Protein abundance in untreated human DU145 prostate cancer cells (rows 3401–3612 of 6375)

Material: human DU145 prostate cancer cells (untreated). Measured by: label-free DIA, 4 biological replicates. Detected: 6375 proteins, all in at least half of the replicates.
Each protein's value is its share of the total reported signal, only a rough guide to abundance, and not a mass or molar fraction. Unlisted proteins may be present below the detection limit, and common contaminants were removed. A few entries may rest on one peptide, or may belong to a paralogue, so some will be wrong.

CCDC43 (Coiled-coil domain-containing protein 43) [Q96MW1]: 26 ppm; METAP2 (Methionine aminopeptidase 2) [P50579]: 26 ppm; FIS1 (Mitochondrial fission 1 protein) [Q9Y3D6]: 26 ppm; PCLAF (PCNA-associated factor) [Q15004]: 26 ppm; ITSN1 (Intersectin-1) [Q15811]: 26 ppm; TRMT1L (tRNA (guanine(27)-N(2))-dimethyltransferase) [Q7Z2T5]: 26 ppm; COL6A1 (Collagen alpha-1(VI) chain) [P12109]: 26 ppm; ACTR10 (Actin-related protein 10) [Q9NZ32]: 26 ppm; ACOX1 (Peroxisomal acyl-coenzyme A oxidase 1) [Q15067]: 26 ppm; TBC1D2 (TBC1 domain family member 2A) [Q9BYX2]: 26 ppm; TCEAL3 (Transcription elongation factor A protein-like 3) [Q969E4]: 26 ppm; ATAD2 (ATPase family AAA domain-containing protein 2) [Q6PL18]: 26 ppm; SHKBP1 (SH3KBP1-binding protein 1) [Q8TBC3]: 26 ppm; PHLDB2 (Pleckstrin homology-like domain family B member 2) [Q86SQ0]: 26 ppm; FUT8 (Alpha-(1,6)-fucosyltransferase) [Q9BYC5]: 26 ppm; WDR45B (WD repeat domain phosphoinositide-interacting protein 3) [Q5MNZ6]: 26 ppm; SERPINB5 (Serpin B5) [P36952]: 26 ppm; CD82 (CD82 antigen) [P27701]: 26 ppm; SMN1 (Survival motor neuron protein) [Q16637]: 26 ppm; NEXN (Nexilin) [Q0ZGT2]: 26 ppm; CIZ1 (Cip1-interacting zinc finger protein) [Q9ULV3]: 26 ppm; STX7 (Syntaxin-7) [O15400]: 26 ppm; CASP3 (Caspase-3) [P42574]: 26 ppm; SMARCD1 (SWI/SNF-related matrix-associated actin-dependent regulator of chromatin subfamily D member 1) [Q96GM5]: 26 ppm; UTP3 (Something about silencing protein 10) [Q9NQZ2]: 26 ppm; WASH6P (WAS protein family homolog 6) [Q9NQA3]: 26 ppm; MRPL9 (Large ribosomal subunit protein bL9m) [Q9BYD2]: 26 ppm; DDX52 (Probable ATP-dependent RNA helicase DDX52) [Q9Y2R4]: 26 ppm; LARS2 (Leucine--tRNA ligase, mitochondrial) [Q15031]: 26 ppm; ZNFX1 (NFX1-type zinc finger-containing protein 1) [Q9P2E3]: 26 ppm.
QPCTL (Glutaminyl-peptide cyclotransferase-like protein) [Q9NXS2]: 26 ppm; FAM114A2 (Protein FAM114A2) [Q9NRY5]: 26 ppm; METTL13 (eEF1A lysine and N-terminal methyltransferase) [Q8N6R0]: 26 ppm; SLC12A6 (Solute carrier family 12 member 6) [Q9UHW9]: 26 ppm; BOLA3 (BolA-like protein 3) [Q53S33]: 26 ppm; TNS4 (Tensin-4) [Q8IZW8]: 26 ppm; SPAG7 (Sperm-associated antigen 7) [O75391]: 26 ppm; DNTTIP2 (Deoxynucleotidyltransferase terminal-interacting protein 2) [Q5QJE6]: 26 ppm; SH3PXD2B (SH3 and PX domain-containing protein 2B) [A1X283]: 26 ppm; GSK3A (Glycogen synthase kinase-3 alpha) [P49840]: 26 ppm; KTI12 (Protein KTI12 homolog) [Q96EK9]: 26 ppm; SH2D4A (SH2 domain-containing protein 4A) [Q9H788]: 26 ppm; MRPL46 (Large ribosomal subunit protein mL46) [Q9H2W6]: 26 ppm; LACTB (Serine beta-lactamase-like protein LACTB, mitochondrial) [P83111]: 26 ppm; GEMIN2 (Gem-associated protein 2) [O14893]: 26 ppm; ENDOD1 (Endonuclease domain-containing 1 protein) [O94919]: 26 ppm; SNX9 (Sorting nexin-9) [Q9Y5X1]: 26 ppm; MZT2B (Mitotic-spindle organizing protein 2B) [Q6NZ67]: 26 ppm; CRAT (Carnitine O-acetyltransferase) [P43155]: 26 ppm; THOC6 (THO complex subunit 6) [Q86W42]: 26 ppm; LIG3 (DNA ligase 3) [P49916]: 26 ppm; PRIM1 (DNA primase small subunit) [P49642]: 26 ppm; OSBPL9 (Oxysterol-binding protein-related protein 9) [Q96SU4]: 26 ppm; DDRGK1 (DDRGK domain-containing protein 1) [Q96HY6]: 26 ppm; BCAR3 (Breast cancer anti-estrogen resistance protein 3) [O75815]: 26 ppm; ACSL1 (Long-chain-fatty-acid--CoA ligase 1) [P33121]: 26 ppm; CLASP1 (CLIP-associating protein 1) [Q7Z460]: 26 ppm; OPTN (Optineurin) [Q96CV9]: 26 ppm; ELMOD2 (ELMO domain-containing protein 2) [Q8IZ81]: 26 ppm; ZC3H7B (Zinc finger CCCH domain-containing protein 7B) [Q9UGR2]: 26 ppm.
LOXL2 (Lysyl oxidase homolog 2) [Q9Y4K0]: 25 ppm; STIM1 (Stromal interaction molecule 1) [Q13586]: 25 ppm; RNGTT (mRNA-capping enzyme) [O60942]: 25 ppm; STK26 (Serine/threonine-protein kinase 26) [Q9P289]: 25 ppm; PAM16 (Mitochondrial import inner membrane translocase subunit TIM16) [Q9Y3D7]: 25 ppm; SGPP1 (Sphingosine-1-phosphate phosphatase 1) [Q9BX95]: 25 ppm; TRIM32 (E3 ubiquitin-protein ligase TRIM32) [Q13049]: 25 ppm; RMND1 (Required for meiotic nuclear division protein 1 homolog) [Q9NWS8]: 25 ppm; TTC5 (Tetratricopeptide repeat protein 5) [Q8N0Z6]: 25 ppm; NUDT19 (Acyl-coenzyme A diphosphatase NUDT19) [A8MXV4]: 25 ppm; DNAAF10 (Dynein axonemal assembly factor 10) [Q96MX6]: 25 ppm; RALGAPB (Ral GTPase-activating protein subunit beta) [Q86X10]: 25 ppm; RBM27 (RNA-binding protein 27) [Q9P2N5]: 25 ppm; KIAA1143 (Uncharacterized protein KIAA1143) [Q96AT1]: 25 ppm; PRP4K (Serine/threonine-protein kinase PRP4 homolog) [Q13523]: 25 ppm; DCAF1 (DDB1- and CUL4-associated factor 1) [Q9Y4B6]: 25 ppm; MNAT1 (CDK-activating kinase assembly factor MAT1) [P51948]: 25 ppm; ALG3 (Dol-P-Man:Man(5)GlcNAc(2)-PP-Dol alpha-1,3-mannosyltransferase) [Q92685]: 25 ppm; SCAMP4 (Secretory carrier-associated membrane protein 4) [Q969E2]: 25 ppm; TOP2B (DNA topoisomerase 2-beta) [Q02880]: 25 ppm; EML2 (Echinoderm microtubule-associated protein-like 2) [O95834]: 25 ppm; DPH5 (Diphthine methyl ester synthase) [Q9H2P9]: 25 ppm; CDK4 (Cyclin-dependent kinase 4) [P11802]: 25 ppm; RUFY1 (RUN and FYVE domain-containing protein 1) [Q96T51]: 25 ppm; RALA (Ras-related protein Ral-A) [P11233]: 25 ppm; MT-CYB (Cytochrome b) [P00156]: 25 ppm; LPCAT3 (Lysophospholipid acyltransferase 5) [Q6P1A2]: 25 ppm; RAB4A (Ras-related protein Rab-4A) [P20338]: 25 ppm; YPEL5 (Protein yippee-like 5) [P62699]: 25 ppm; ARFGEF1 (Brefeldin A-inhibited guanine nucleotide-exchange protein 1) [Q9Y6D6]: 25 ppm.
NDUFA11 (NADH dehydrogenase [ubiquinone] 1 alpha subcomplex subunit 11) [Q86Y39]: 25 ppm; NSUN5 (28S rRNA (cytosine-C(5))-methyltransferase) [Q96P11]: 25 ppm; PPP2R5A (Serine/threonine-protein phosphatase 2A 56 kDa regulatory subunit alpha isoform) [Q15172]: 25 ppm; WDR55 (WD repeat-containing protein 55) [Q9H6Y2]: 25 ppm; FKBP15 (FK506-binding protein 15) [Q5T1M5]: 25 ppm; URM1 (Ubiquitin-related modifier 1) [Q9BTM9]: 25 ppm; CMTR1 (Cap-specific mRNA (nucleoside-2'-O-)-methyltransferase 1) [Q8N1G2]: 25 ppm; NAT14 (Probable N-acetyltransferase 14) [Q8WUY8]: 25 ppm; EMC2 (ER membrane protein complex subunit 2) [Q15006]: 25 ppm; SPART (Spartin) [Q8N0X7]: 25 ppm; MRPL28 (Large ribosomal subunit protein bL28m) [Q13084]: 25 ppm; TIMM21 (Mitochondrial import inner membrane translocase subunit Tim21) [Q9BVV7]: 25 ppm; SPDL1 (Protein Spindly) [Q96EA4]: 25 ppm; MKRN2 (E3 ubiquitin-protein ligase makorin-2) [Q9H000]: 25 ppm; TIMM22 (Mitochondrial import inner membrane translocase subunit Tim22) [Q9Y584]: 25 ppm; FKBP10 (Peptidyl-prolyl cis-trans isomerase FKBP10) [Q96AY3]: 25 ppm; MON2 (Protein MON2 homolog) [Q7Z3U7]: 25 ppm; DHODH (Dihydroorotate dehydrogenase (quinone), mitochondrial) [Q02127]: 25 ppm; SPECC1L (Cytospin-A) [Q69YQ0]: 25 ppm; DERPC (Decreased expression in renal and prostate cancer protein) [P0CG12]: 25 ppm; ACYP1 (Acylphosphatase-1) [P07311]: 25 ppm; UQCR11 (Cytochrome b-c1 complex subunit 10) [O14957]: 25 ppm; TOM1L1 (TOM1-like protein 1) [O75674]: 25 ppm; WDR4 (tRNA (guanine-N(7)-)-methyltransferase non-catalytic subunit WDR4) [P57081]: 25 ppm; MICU1 (Calcium uptake protein 1, mitochondrial) [Q9BPX6]: 25 ppm; FAM241B (Protein FAM241B) [Q96D05]: 25 ppm; WDR6 (tRNA (34-2'-O)-methyltransferase regulator WDR6) [Q9NNW5]: 25 ppm; EGLN1 (Egl nine homolog 1) [Q9GZT9]: 25 ppm; WDR5 (WD repeat-containing protein 5) [P61964]: 25 ppm; QTRT1 (Queuine tRNA-ribosyltransferase catalytic subunit 1) [Q9BXR0]: 25 ppm.
TMEM106B (Transmembrane protein 106B) [Q9NUM4]: 25 ppm; ARHGEF7 (Rho guanine nucleotide exchange factor 7) [Q14155]: 25 ppm; BIRC6 (Dual E2 ubiquitin-conjugating enzyme/E3 ubiquitin-protein ligase BIRC6) [Q9NR09]: 25 ppm; HSDL1 (Inactive hydroxysteroid dehydrogenase-like protein 1) [Q3SXM5]: 25 ppm; Mgu (Uroporphyrinogen-III synthase) [P10746]: 25 ppm; GAMT (Guanidinoacetate N-methyltransferase) [Q14353]: 25 ppm; TRIM65 (E3 ubiquitin-protein ligase TRIM65) [Q6PJ69]: 25 ppm; PADI2 (Protein-arginine deiminase type-2) [Q9Y2J8]: 25 ppm; NUDT12 (NAD-capped RNA hydrolase NUDT12) [Q9BQG2]: 25 ppm; MSRB3 (Methionine-R-sulfoxide reductase B3) [Q8IXL7]: 25 ppm; HIP1 (Huntingtin-interacting protein 1) [O00291]: 25 ppm; TSPYL1 (Testis-specific Y-encoded-like protein 1) [Q9H0U9]: 25 ppm; RACGAP1 (Rac GTPase-activating protein 1) [Q9H0H5]: 25 ppm; PPIL3 (Peptidyl-prolyl cis-trans isomerase-like 3) [Q9H2H8]: 25 ppm; FAM98A (Protein FAM98A) [Q8NCA5]: 25 ppm; PKN1 (Serine/threonine-protein kinase N1) [Q16512]: 25 ppm; CADM1 (Cell adhesion molecule 1) [Q9BY67]: 25 ppm; ADAM17 (Disintegrin and metalloproteinase domain-containing protein 17) [P78536]: 25 ppm; SENP3 (Sentrin-specific protease 3) [Q9H4L4]: 25 ppm; SLC37A4 (Glucose-6-phosphate exchanger SLC37A4) [O43826]: 24 ppm; HIBCH (3-hydroxyisobutyryl-CoA hydrolase, mitochondrial) [Q6NVY1]: 24 ppm; DHX8 (ATP-dependent RNA helicase DHX8) [Q14562]: 24 ppm; GNPDA2 (Glucosamine-6-phosphate deaminase 2) [Q8TDQ7]: 24 ppm; PPP2CB (Serine/threonine-protein phosphatase 2A catalytic subunit beta isoform) [P62714]: 24 ppm; SREK1 (Splicing regulatory glutamine/lysine-rich protein 1) [Q8WXA9]: 24 ppm; RAB9A (Ras-related protein Rab-9A) [P51151]: 24 ppm; SCPEP1 (Retinoid-inducible serine carboxypeptidase) [Q9HB40]: 24 ppm; ANKRD28 (Serine/threonine-protein phosphatase 6 regulatory ankyrin repeat subunit A) [O15084]: 24 ppm; CRABP2 (Cellular retinoic acid-binding protein 2) [P29373]: 24 ppm; UBAC2 (Ubiquitin-associated domain-containing protein 2) [Q8NBM4]: 24 ppm.
RAB11A (Ras-related protein Rab-11A) [P62491]: 24 ppm; TRUB1 (Pseudouridylate synthase TRUB1) [Q8WWH5]: 24 ppm; CTU2 (Cytoplasmic tRNA 2-thiolation protein 2) [Q2VPK5]: 24 ppm; ARFIP2 (Arfaptin-2) [P53365]: 24 ppm; LGALSL (Galectin-related protein) [Q3ZCW2]: 24 ppm; MTCH1 (Mitochondrial carrier homolog 1) [Q9NZJ7]: 24 ppm; KIRREL1 (Kin of IRRE-like protein 1) [Q96J84]: 24 ppm; CHMP6 (Charged multivesicular body protein 6) [Q96FZ7]: 24 ppm; MPHOSPH6 (M-phase phosphoprotein 6) [Q99547]: 24 ppm; ARIH1 (E3 ubiquitin-protein ligase ARIH1) [Q9Y4X5]: 24 ppm; PSMG3 (Proteasome assembly chaperone 3) [Q9BT73]: 24 ppm; NDUFA7 (NADH dehydrogenase [ubiquinone] 1 alpha subcomplex subunit 7) [O95182]: 24 ppm; WAS (Actin nucleation-promoting factor WAS) [P42768]: 24 ppm; CCNB1 (G2/mitotic-specific cyclin-B1) [P14635]: 24 ppm; VPS51 (Vacuolar protein sorting-associated protein 51 homolog) [Q9UID3]: 24 ppm; EMC4 (ER membrane protein complex subunit 4) [Q5J8M3]: 24 ppm; CNOT10 (CCR4-NOT transcription complex subunit 10) [Q9H9A5]: 24 ppm; SLC25A12 (Electrogenic aspartate/glutamate antiporter SLC25A12, mitochondrial) [O75746]: 24 ppm; EXOC3 (Exocyst complex component 3) [O60645]: 24 ppm; ESF1 (ESF1 homolog) [Q9H501]: 24 ppm; PLPP3 (Phospholipid phosphatase 3) [O14495]: 24 ppm; RASAL2 (Ras GTPase-activating protein nGAP) [Q9UJF2]: 24 ppm; C18orf32 (UPF0729 protein C18orf32) [Q8TCD1]: 24 ppm; COG6 (Conserved oligomeric Golgi complex subunit 6) [Q9Y2V7]: 24 ppm; NADK2 (NAD kinase 2, mitochondrial) [Q4G0N4]: 24 ppm; IPO11 (Importin-11) [Q9UI26]: 24 ppm; FAM133B (Protein FAM133B) [Q5BKY9]: 24 ppm; HMG20A (High mobility group protein 20A) [Q9NP66]: 24 ppm; ARL6IP4 (ADP-ribosylation factor-like protein 6-interacting protein 4) [Q66PJ3]: 24 ppm; RBM5 (RNA-binding protein 5) [P52756]: 24 ppm.
POP1 (Ribonucleases P/MRP protein subunit POP1) [Q99575]: 24 ppm; MORC2 (ATPase MORC2) [Q9Y6X9]: 24 ppm; NDC1 (Nucleoporin NDC1) [Q9BTX1]: 24 ppm; RBP7 (Retinoid-binding protein 7) [Q96R05]: 24 ppm; STEAP3 (Metalloreductase STEAP3) [Q658P3]: 24 ppm; LSM1 (U6 snRNA-associated Sm-like protein LSm1) [O15116]: 24 ppm; AQR (RNA helicase aquarius) [O60306]: 24 ppm; SMC5 (Structural maintenance of chromosomes protein 5) [Q8IY18]: 24 ppm; HLCS (Biotin--protein ligase) [P50747]: 24 ppm; GAK (Cyclin-G-associated kinase) [O14976]: 24 ppm; SDC1 (Syndecan-1) [P18827]: 24 ppm; MPHOSPH10 (U3 small nucleolar ribonucleoprotein protein MPP10) [O00566]: 24 ppm; SEMA3C (Semaphorin-3C) [Q99985]: 24 ppm; THOC7 (THO complex subunit 7) [Q6I9Y2]: 24 ppm; SLC27A3 (Long-chain fatty acid transport protein 3) [Q5K4L6]: 24 ppm; CAMK1D (Calcium/calmodulin-dependent protein kinase type 1D) [Q8IU85]: 24 ppm; RPS27L (Ribosomal protein eS27-like) [Q71UM5]: 24 ppm; WASHC3 (WASH complex subunit 3) [Q9Y3C0]: 24 ppm; SDF2 (Stromal cell-derived factor 2) [Q99470]: 24 ppm; USP3 (Ubiquitin carboxyl-terminal hydrolase 3) [Q9Y6I4]: 24 ppm; FLAD1 (FAD synthase) [Q8NFF5]: 24 ppm; AP3M2 (AP-3 complex subunit mu-2) [P53677]: 24 ppm; ALG1 (Chitobiosyldiphosphodolichol beta-mannosyltransferase) [Q9BT22]: 24 ppm; OSBPL2 (Oxysterol-binding protein-related protein 2) [Q9H1P3]: 24 ppm; PFN3 (Profilin-3) [P60673]: 24 ppm; GOLGB1 (Golgin subfamily B member 1) [Q14789]: 24 ppm; TUBB2A (Tubulin beta-2A chain) [Q13885]: 24 ppm; SEC24B (Protein transport protein Sec24B) [O95487]: 24 ppm; TFIP11 (Tuftelin-interacting protein 11) [Q9UBB9]: 24 ppm; IFT25 (Intraflagellar transport protein 25 homolog) [Q9Y547]: 24 ppm.
MAP7D1 (MAP7 domain-containing protein 1) [Q3KQU3]: 24 ppm; AGTRAP (Type-1 angiotensin II receptor-associated protein) [Q6RW13]: 24 ppm.